Title: PMIV (Plasmepsin IV), Plasmodium falciparum

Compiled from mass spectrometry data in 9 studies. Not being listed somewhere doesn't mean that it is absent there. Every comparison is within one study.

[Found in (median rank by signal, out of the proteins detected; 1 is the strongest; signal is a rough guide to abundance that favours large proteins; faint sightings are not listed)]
- stage V gametocytes	no. 59 of 2300 (1 study)
- gametocytes	no. 85 of 3300 (2 studies, 29 to 140)
- asexual blood stage (Plasmodium falciparum with Homo sapiens)	no. 110 of 5900 (1 study)
- cultured cells	no. 130 of 3500 (3 studies, 60 to 180)
- ookinetes	no. 94 of 1400 (1 study)

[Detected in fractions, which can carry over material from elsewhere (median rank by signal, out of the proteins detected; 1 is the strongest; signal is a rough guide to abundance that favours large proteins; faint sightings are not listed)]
- gametocytes, 45-60% sucrose fraction	no. 55 of 1700 (1 study)
- gametocytes, 35-45% sucrose fraction	no. 77 of 1700 (1 study)
- gametocytes, 25-35% sucrose fraction	no. 110 of 1600 (1 study)

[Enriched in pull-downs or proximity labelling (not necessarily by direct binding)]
- probe 1590 pull-down vs DMSO control, in probe pull-downs from saponin-freed Plasmodium falciparum 3D7 blood-stage parasites: 12× (n=3)
- probe 1591 pull-down vs DMSO control, in probe pull-downs from saponin-freed Plasmodium falciparum 3D7 blood-stage parasites: 7× (n=3)